## Inosine triphosphate pyrophosphatase (ITPA), Gallus gallus

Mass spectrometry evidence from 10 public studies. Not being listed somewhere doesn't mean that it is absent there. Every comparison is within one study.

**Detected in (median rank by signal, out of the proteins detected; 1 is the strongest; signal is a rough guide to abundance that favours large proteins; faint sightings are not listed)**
* midbrain; rank 1300 of 5800 (1 study)
* DF-1 cells (Gallus gallus with Infectious bursal disease virus); rank 940 of 2900 (1 study)
* DT40 cells; rank 1300 of 5100 (2 studies, 970 to 1600)
* embryonic fibroblasts; rank 900 of 2300 (1 study)
* DF-1 cells; rank 1100 of 2800 (1 study)
* skeletal muscle; rank 690 of 1000 (1 study)
* upper beak epithelium; rank 860 of 1500 (1 study)
* egg tooth; rank 900 of 1400 (1 study)
* brain; rank 2000 of 6300 (1 study)
* bursa of Fabricius (Gallus gallus with Reticuloendotheliosis virus); rank 1900 of 5600 (1 study)
* liver; rank 2400 of 5300 (1 study)